Title: Q5EBM2 (Ig-like domain-containing protein), Homo sapiens

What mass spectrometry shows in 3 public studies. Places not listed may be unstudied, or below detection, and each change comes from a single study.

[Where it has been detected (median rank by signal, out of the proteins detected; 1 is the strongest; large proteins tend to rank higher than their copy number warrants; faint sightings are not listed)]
- kidney perfusate: no. 39 of 310 (1 study)
- liver perfusate: no. 47 of 170 (1 study)

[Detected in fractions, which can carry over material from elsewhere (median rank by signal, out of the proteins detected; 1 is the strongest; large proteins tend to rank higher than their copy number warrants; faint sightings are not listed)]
- monocyte-derived macrophages, cell surface: no. 140 of 890 (1 study)

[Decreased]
- triple-negative breast tumor vs matched adjacent non-tumor tissue — surgically resected breast tissue from patients with triple-negative breast cancer — 3.3-fold (n=9)